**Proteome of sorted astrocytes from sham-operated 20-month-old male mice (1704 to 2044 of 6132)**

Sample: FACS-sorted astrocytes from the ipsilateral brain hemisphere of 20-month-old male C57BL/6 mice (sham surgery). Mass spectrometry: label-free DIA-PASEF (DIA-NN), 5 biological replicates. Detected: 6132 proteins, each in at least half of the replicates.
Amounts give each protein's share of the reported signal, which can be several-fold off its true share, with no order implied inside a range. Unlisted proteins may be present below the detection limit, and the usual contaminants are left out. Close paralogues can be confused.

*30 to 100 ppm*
Abcb1a (ATP-dependent translocase ABCB1)
Acbd5 (Acyl-CoA-binding domain-containing protein 5)
Aco1 (Cytoplasmic aconitate hydratase)
Adgrg1 (Adhesion G-protein coupled receptor G1)
Adhfe1 (Hydroxyacid-oxoacid transhydrogenase, mitochondrial)
Adprh (ADP-ribosylhydrolase ARH1)
Afg3l2 (Mitochondrial inner membrane m-AAA protease component AFG3L2)
Aga (N(4)-(beta-N-acetylglucosaminyl)-L-asparaginase)
Akap9 (A-kinase anchor protein 9)
Ampd2 (AMP deaminase 2)
Amph (Amphiphysin)
Anxa3 (Annexin A3)
Ap1b1 (AP-1 complex subunit beta-1)
Ap2s1 (AP-2 complex subunit sigma)
Ap3s2 (AP-3 complex subunit sigma-2)
App (Amyloid-beta precursor protein)
Arf6 (ADP-ribosylation factor 6)
Arhgap1 (Rho GTPase-activating protein 1)
Arl6ip5 (PRA1 family protein 3)
Atad3a (ATPase family AAA domain-containing protein 3A)
Atg3 (Ubiquitin-like-conjugating enzyme ATG3)
Atg7 (Ubiquitin-like modifier-activating enzyme ATG7)
Atl3 (Atlastin-3)
Atm (Serine-protein kinase ATM)
Atxn2l (Ataxin-2-like protein)
Bacc1 (BPTF-associated chromatin complex component 1)
Bcan (Brevican core protein)
Bclaf1 (Bcl-2-associated transcription factor 1)
Brk1 (Protein BRICK1)
Ca4 (Carbonic anhydrase 4)
Carm1 (Histone-arginine methyltransferase CARM1)
Caskin1 (Caskin-1)
Cav1 (Caveolin-1)
Ccdc127 (Coiled-coil domain-containing protein 127)
Ccdc47 (PAT complex subunit CCDC47)
Cd151 (CD151 antigen)
Cdc5l (Cell division cycle 5-like protein)
Cdipt (CDP-diacylglycerol--inositol 3-phosphatidyltransferase)
Celf2 (CUGBP Elav-like family member 2)
Cetn2 (Centrin-2)
Chmp1b1 (Charged multivesicular body protein 1B1)
Ckap4 (Cytoskeleton-associated protein 4)
Clns1a (Methylosome subunit pICln)
Clpb (Mitochondrial disaggregase)
Cmbl (Carboxymethylenebutenolidase homolog)
Copa (Coatomer subunit alpha)
Cops2 (COP9 signalosome complex subunit 2)
Cops7a (COP9 signalosome complex subunit 7a)
Coro1c (Coronin-1C)
Coro2b (Coronin-2B)
Cpne1 (Copine-1)
Cpped1 (Serine/threonine-protein phosphatase CPPED1)
Cpsf1 (Cleavage and polyadenylation specificity factor subunit 1)
Cpsf3 (Cleavage and polyadenylation specificity factor subunit 3)
Cpsf7 (Cleavage and polyadenylation specificity factor subunit 7)
Crmp1 (Dihydropyrimidinase-related protein 1)
Csad (Cysteine sulfinic acid decarboxylase)
Ctnnb1 (Catenin beta-1)
Ctsa (Lysosomal protective protein)
Ctsl (Procathepsin L)
Cwc15 (Spliceosome-associated protein CWC15 homolog)
Cyfip1 (Cytoplasmic FMR1-interacting protein 1)
Cyp46a1 (Cholesterol 24-hydroxylase)
Czib (CXXC motif containing zinc binding protein)
Dctn4 (Dynactin subunit 4)
Dctn5 (Dynactin subunit 5)
Ddrgk1 (DDRGK domain-containing protein 1)
Ddx19a (ATP-dependent RNA helicase DDX19A)
Ddx46 (Probable ATP-dependent RNA helicase DDX46)
Dek (Protein DEK)
Des (Desmin)
Dhx15 (ATP-dependent RNA helicase DHX15)
Dnajc11 (DnaJ homolog subfamily C member 11)
Dock1 (Dedicator of cytokinesis protein 1)
Dpm1 (Dolichol-phosphate mannosyltransferase subunit 1)
Dpm3 (Dolichol-phosphate mannosyltransferase subunit 3)
Dst (Dystonin)
Dtd1 (D-aminoacyl-tRNA deacylase 1)
Dut (Deoxyuridine 5'-triphosphate nucleotidohydrolase)
Dync1li1 (Cytoplasmic dynein 1 light intermediate chain 1)
Eif1ax (Eukaryotic translation initiation factor 1A, X-chromosomal)
Eif3a (Eukaryotic translation initiation factor 3 subunit A)
Eif3c (Eukaryotic translation initiation factor 3 subunit C)
Eif3e (Eukaryotic translation initiation factor 3 subunit E)
Eif4g1 (Eukaryotic translation initiation factor 4 gamma 1)
Emb (Embigin)
Emc10 (ER membrane protein complex subunit 10)
Emd (Emerin)
Eml1 (Echinoderm microtubule-associated protein-like 1)
Endog (Endonuclease G, mitochondrial)
Enoph1 (Enolase-phosphatase E1)
Epn2 (Epsin-2)
Eri3 (ERI1 exoribonuclease 3)
Exosc8 (Exosome complex component RRP43)
Faf2 (FAS-associated factor 2)
Fam169a (Soluble lamin-associated protein of 75 kDa)
Fdx1 (Adrenodoxin, mitochondrial)
Fdx2 (Ferredoxin-2, mitochondrial)
Fkbp10 (Peptidyl-prolyl cis-trans isomerase FKBP10)
Fkbp1a (Peptidyl-prolyl cis-trans isomerase FKBP1A)
Fkbp8 (Peptidyl-prolyl cis-trans isomerase FKBP8)
Fkbp9 (Peptidyl-prolyl cis-trans isomerase FKBP9)
Fmo1 (Flavin-containing monooxygenase 1)
Fryl (FRY like transcription coactivator)
Fundc2 (FUN14 domain-containing protein 2)
Fut8 (Alpha-(1,6)-fucosyltransferase)
Fv1 (Friend virus susceptibility protein 1)
Gaa (Lysosomal alpha-glucosidase)
Gadd45gip1 (Large ribosomal subunit protein mL64)
Galm (Galactose mutarotase)
Gatd1 (Glutamine amidotransferase-like class 1 domain-containing protein 1)
Gdpd1 (Lysophospholipase D GDPD1)
Ggh (Gamma-glutamyl hydrolase)
Ggt1 (Glutathione hydrolase 1 proenzyme)
Gm2a (Ganglioside GM2 activator)
Gmps (GMP synthase [glutamine-hydrolyzing])
Gna11 (Guanine nucleotide-binding protein subunit alpha-11)
Gnpda1 (Glucosamine-6-phosphate deaminase 1)
Gorasp2 (Golgi reassembly-stacking protein 2)
Gpld1 (Phosphatidylinositol-glycan-specific phospholipase D)
Gps1 (COP9 signalosome complex subunit 1)
Gpt2 (Alanine aminotransferase 2)
Gpx1 (Glutathione peroxidase 1)
Gspt1 (Eukaryotic peptide chain release factor GTP-binding subunit ERF3A)
Hacd2 (Very-long-chain (3R)-3-hydroxyacyl-CoA dehydratase 2)
Hccs (Holocytochrome c-type synthase)
Hebp1 (Heme-binding protein 1)
Hip1 (Huntingtin-interacting protein 1)
Hkdc1 (Hexokinase HKDC1)
Hmbox1 (Homeobox-containing protein 1)
Hmg20a (High mobility group protein 20A)
Hmgcs1 (Hydroxymethylglutaryl-CoA synthase, cytoplasmic)
Hspb8 (Heat shock protein beta-8)
Igbp1 (Immunoglobulin-binding protein 1)
Il18 (Interleukin-18)
Inpp1 (Inositol polyphosphate 1-phosphatase)
Iqgap1 (Ras GTPase-activating-like protein IQGAP1)
Irf2bpl (Probable E3 ubiquitin-protein ligase IRF2BPL)
Iscu (Iron-sulfur cluster assembly enzyme ISCU)
Ist1 (IST1 homolog)
Itgb6 (Integrin beta-6)
Itm2b (Integral membrane protein 2B)
Itpa (Inosine triphosphate pyrophosphatase)
Itpr2 (Inositol 1,4,5-trisphosphate-gated calcium channel ITPR2)
Kdsr (3-ketodihydrosphingosine reductase)
Lactb2 (Endoribonuclease LACTB2)
Lama2 (Laminin subunit alpha-2)
Lgals1 (Galectin-1)
Llgl1 (Lethal(2) giant larvae protein homolog 1)
Lsamp (Limbic system-associated membrane protein)
Lyrm7 (Complex III assembly factor LYRM7)
Lztfl1 (Leucine zipper transcription factor-like protein 1)
M6pr (Cation-dependent mannose-6-phosphate receptor)
Macroh2a2 (Core histone macro-H2A.2)
Maip1 (m-AAA protease-interacting protein 1, mitochondrial)
Marcksl1 (MARCKS-related protein)
Mbd2 (Methyl-CpG-binding domain protein 2)
Mbnl2 (Muscleblind-like protein 2)
Me2 (NAD-dependent malic enzyme, mitochondrial)
Meak7 (MTOR-associated protein MEAK7)
Mesd (LRP chaperone MESD)
Mfap1a/Mfap1b (Microfibrillar-associated protein 1A)
Mindy1 (Ubiquitin carboxyl-terminal hydrolase MINDY-1)
Mindy2 (Ubiquitin carboxyl-terminal hydrolase MINDY-2)
Mkrn2 (E3 ubiquitin-protein ligase makorin-2)
Mlf1 (Myeloid leukemia factor 1)
Mog (Myelin-oligodendrocyte glycoprotein)
Mrpl37 (Large ribosomal subunit protein mL37)
Mta1 (Metastasis-associated protein MTA1)
Mtdh (Protein LYRIC)
Mtor (Serine/threonine-protein kinase mTOR)
Mtrex (Exosome RNA helicase MTR4)
Mvp (Major vault protein)
Nacc1 (Nucleus accumbens-associated protein 1)
Nae1 (NEDD8-activating enzyme E1 regulatory subunit)
Nck1 (SH2/SH3 adapter protein Nck1)
Ndufa11 (NADH dehydrogenase [ubiquinone] 1 alpha subcomplex subunit 11)
Ndufaf3 (NADH dehydrogenase [ubiquinone] 1 alpha subcomplex assembly factor 3)
Nfib (Nuclear factor 1 B-type)
Nme3 (Nucleoside diphosphate kinase 3)
Nolc1 (Nucleolar and coiled-body phosphoprotein 1)
Nqo1 (NAD(P)H dehydrogenase [quinone] 1)
Nras (GTPase NRas)
Ntm (Neurotrimin)
Nucks1 (Nuclear ubiquitous casein and cyclin-dependent kinase substrate 1)
Nudt9 (ADP-ribose pyrophosphatase, mitochondrial)
Nup50 (Nuclear pore complex protein Nup50)
Nup58 (Nucleoporin p58/p45)
Opa3 (Optic atrophy 3 protein homolog)
Otud6b (Deubiquitinase OTUD6B)
Pacsin1 (Protein kinase C and casein kinase substrate in neurons protein 1)
Pacsin3 (Protein kinase C and casein kinase II substrate protein 3)
Paip1 (Polyadenylate-binding protein-interacting protein 1)
Pak2 (Serine/threonine-protein kinase PAK 2)
Pcnp (PEST proteolytic signal-containing nuclear protein)
Pcyt2 (Ethanolamine-phosphate cytidylyltransferase)
Pde6d (Retinal rod rhodopsin-sensitive cGMP 3',5'-cyclic phosphodiesterase subunit delta)
Pex5l (PEX5-related protein)
Pfas (Phosphoribosylformylglycinamidine synthase)
Pfdn5 (Prefoldin subunit 5)
Pgm3 (Phosphoacetylglucosamine mutase)
Phka1 (Phosphorylase b kinase regulatory subunit alpha, skeletal muscle isoform)
Phkg1 (Phosphorylase b kinase gamma catalytic chain, skeletal muscle/heart isoform)
Pitrm1 (Presequence protease, mitochondrial)
Plbd2 (Putative phospholipase B-like 2)
Plcd4 (1-phosphatidylinositol 4,5-bisphosphate phosphodiesterase delta-4)
Plxnb1 (Plexin-B1)
Pmpca (Mitochondrial-processing peptidase subunit alpha)
Pmpcb (Mitochondrial-processing peptidase subunit beta)
Polr2a (DNA-directed RNA polymerase II subunit RPB1)
Pou3f4 (POU domain, class 3, transcription factor 4)
Ppig (Peptidyl-prolyl cis-trans isomerase G)
Ppih (Peptidyl-prolyl cis-trans isomerase H)
Ppm1a (Protein phosphatase 1A)
Ppp1cc (Serine/threonine-protein phosphatase PP1-gamma catalytic subunit)
Ppp1r10 (Serine/threonine-protein phosphatase 1 regulatory subunit 10)
Ppp6c (Serine/threonine-protein phosphatase 6 catalytic subunit)
Pqbp1 (Polyglutamine-binding protein 1)
Preb (Guanine nucleotide-exchange factor SEC12)
Prep (Prolyl endopeptidase)
Prkar1a (cAMP-dependent protein kinase type I-alpha regulatory subunit)
Prrc1 (Protein PRRC1)
Ptgs1 (Prostaglandin G/H synthase 1)
Ptpra (Receptor-type tyrosine-protein phosphatase alpha)
Ptprz1 (Receptor-type tyrosine-protein phosphatase zeta)
Rab23 (Ras-related protein Rab-23)
Rab3a (Ras-related protein Rab-3A)
Rad50 (DNA repair protein RAD50)
Rae1 (mRNA export factor)
Ranbp3 (Ran-binding protein 3)
Rap1gds1 (Rap1 GTPase-GDP dissociation stimulator 1)
Rap2b (Ras-related protein Rap-2b)
Rbm10 (RNA-binding protein 10)
Rmdn3 (Regulator of microtubule dynamics protein 3)
RO60 (RNA-binding protein Ro60)
Romo1 (Reactive oxygen species modulator 1)
Rpl28 (Large ribosomal subunit protein eL28)
Rpl31 (Large ribosomal subunit protein eL31)
Rpl34 (Large ribosomal subunit protein eL34)
Rprd1a (Regulation of nuclear pre-mRNA domain-containing protein 1A)
Rps17 (Small ribosomal subunit protein eS17)
Rps2 (Small ribosomal subunit protein uS5)
Rps26 (Small ribosomal subunit protein eS26)
Rps27 (Small ribosomal subunit protein eS27)
Rps6ka5 (Ribosomal protein S6 kinase alpha-5)
Rps7 (Small ribosomal subunit protein eS7)
Rras (Ras-related protein R-Ras)
Rsf1 (Remodeling and spacing factor 1)
Rsu1 (Ras suppressor protein 1)
Rtn1 (Reticulon-1)
Rufy3 (Protein RUFY3)
S100a10 (Protein S100-A10)
Saraf (Store-operated calcium entry-associated regulatory factor)
Scly (Selenocysteine lyase)
Sdc4 (Syndecan-4)
Sdf2 (Stromal cell-derived factor 2)
Sdhaf2 (Succinate dehydrogenase assembly factor 2, mitochondrial)
Sec61a1 (Protein transport protein Sec61 subunit alpha isoform 1)
Sephs1 (Selenide, water dikinase 1)
Serpine2 (Glia-derived nexin)
Sgsh (Heparan N-sulfatase)
Sh3glb1 (Endophilin-B1)
Sin3a (Paired amphipathic helix protein Sin3a)
Sirpa (Tyrosine-protein phosphatase non-receptor type substrate 1)
Sirt5 (NAD-dependent protein deacylase sirtuin-5, mitochondrial)
Skic8 (Superkiller complex protein 8)
Slc12a2 (Solute carrier family 12 member 2)
Slc25a13 (Electrogenic aspartate/glutamate antiporter SLC25A13, mitochondrial)
Slmap (Sarcolemmal membrane-associated protein)
Smarca5 (SWI/SNF-related matrix-associated actin-dependent regulator of chromatin subfamily A member 5)
Smim8 (Small integral membrane protein 8)
Snap25 (Synaptosomal-associated protein 25)
Snap29 (Synaptosomal-associated protein 29)
Snrnp70 (U1 small nuclear ribonucleoprotein 70 kDa)
Snrpa (U1 small nuclear ribonucleoprotein A)
Snrpb2 (U2 small nuclear ribonucleoprotein B'')
Snx12 (Sorting nexin-12)
Snx2 (Sorting nexin-2)
Snx27 (Sorting nexin-27)
Sorbs3 (Vinexin)
Sox2 (Transcription factor SOX-2)
Spag9 (C-Jun-amino-terminal kinase-interacting protein 4)
Sparc (SPARC)
Srbd1 (S1 RNA-binding domain-containing protein 1)
Srp9 (Signal recognition particle 9 kDa protein)
Srsf11 (Serine and arginine-rich splicing factor 11)
Ssbp2 (Single-stranded DNA-binding protein 2)
Stam (Signal transducing adapter molecule 1)
Stard10 (START domain-containing protein 10)
Stat1 (Signal transducer and activator of transcription 1)
Stx12 (Syntaxin-12)
Supt16h (FACT complex subunit SPT16)
Syn2 (Synapsin-2)
Syngr1 (Synaptogyrin-1)
Synj1 (Synaptojanin-1)
Synj2bp (Synaptojanin-2-binding protein)
Synm (Synemin)
Tbca (Tubulin-specific chaperone A)
Tbl1xr1 (F-box-like/WD repeat-containing protein TBL1XR1)
Tcof1 (Treacle protein)
Tgm2 (Protein-glutamine gamma-glutamyltransferase 2)
Thyn1 (Thymocyte nuclear protein 1)
Tial1 (Nucleolysin TIAR)
Timm9 (Mitochondrial import inner membrane translocase subunit Tim9)
Tjp1 (Tight junction protein 1)
Tle1 (Transducin-like enhancer protein 1)
Tmem11 (Transmembrane protein 11, mitochondrial)
Tmem201 (Transmembrane protein 201)
Tmem65 (Transmembrane protein 65)
Tmf1 (TATA element modulatory factor)
Tmod1 (Tropomodulin-1)
Tmx1 (Thioredoxin-related transmembrane protein 1)
Tns1 (Tensin-1)
Tom1 (Target of Myb1 membrane trafficking protein)
Top2b (DNA topoisomerase 2-beta)
Trappc3 (Trafficking protein particle complex subunit 3)
Trnt1 (CCA tRNA nucleotidyltransferase 1, mitochondrial)
Tsg101 (Tumor susceptibility gene 101 protein)
Ttc38 (Tetratricopeptide repeat protein 38)
Txn2 (Thioredoxin, mitochondrial)
Txnl1 (Thioredoxin-like protein 1)
U2surp (U2 snRNP-associated SURP motif-containing protein)
Ube2m (NEDD8-conjugating enzyme Ubc12)
Ubqln4 (Ubiquilin-4)
Ubtf (Nucleolar transcription factor 1)
Uck1 (Uridine-cytidine kinase 1)
Ufc1 (Ubiquitin-fold modifier-conjugating enzyme 1)
Uqcrh (Cytochrome b-c1 complex subunit 6, mitochondrial)
Utrn (Utrophin)
Vbp1 (Prefoldin subunit 3)
Vcpip1 (Deubiquitinating protein VCPIP1)
Vps25 (Vacuolar protein-sorting-associated protein 25)
Vps26a (Vacuolar protein sorting-associated protein 26A)
Vps4a (Vacuolar protein sorting-associated protein 4A)
Vrk3 (Serine/threonine-protein kinase VRK3)
Wbp2 (WW domain-binding protein 2)
Ykt6 (Synaptobrevin homolog YKT6)
Ylpm1 (YLP motif-containing protein 1)
Zeb1 (Zinc finger E-box-binding homeobox 1)
Zmym2 (Zinc finger MYM-type protein 2)
Znf326 (DBIRD complex subunit ZNF326)